Slc17a8, Vesicular glutamate transporter 3, Mus musculus [Q8BFU8]

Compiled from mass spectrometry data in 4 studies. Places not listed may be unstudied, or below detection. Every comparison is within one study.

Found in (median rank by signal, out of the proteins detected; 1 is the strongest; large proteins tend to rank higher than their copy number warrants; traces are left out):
• dentate gyrus  no. 1900 of 4700 (1 study)
• hippocampus  no. 4300 of 7300 (1 study)
• retina  no. 5000 of 7300 (1 study)

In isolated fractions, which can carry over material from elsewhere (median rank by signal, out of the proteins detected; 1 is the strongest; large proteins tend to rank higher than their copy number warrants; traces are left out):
• striatum, synaptosomes  no. 1500 of 7800 (1 study)